hyx, Hyrax, Drosophila melanogaster

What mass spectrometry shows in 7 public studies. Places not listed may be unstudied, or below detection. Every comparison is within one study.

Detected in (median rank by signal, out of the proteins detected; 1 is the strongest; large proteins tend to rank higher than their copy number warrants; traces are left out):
- S2R+ cells [#2400 of 4200 (1 study)]
- head [#3100 of 5800 (2 studies, 2900 to 3400)]
- prepupa [#3800 of 6900 (1 study)]

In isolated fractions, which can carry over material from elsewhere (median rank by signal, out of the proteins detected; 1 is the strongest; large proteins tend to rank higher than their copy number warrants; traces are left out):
- embryo, nuclear matrix [#170 of 1300 (1 study)]
- embryo, nucleus [#470 of 3600 (1 study)]

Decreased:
- P. entomophila infection (16 h) vs uninfected — dissected guts of adult female Drosophila melanogaster — 1.9× (n=5)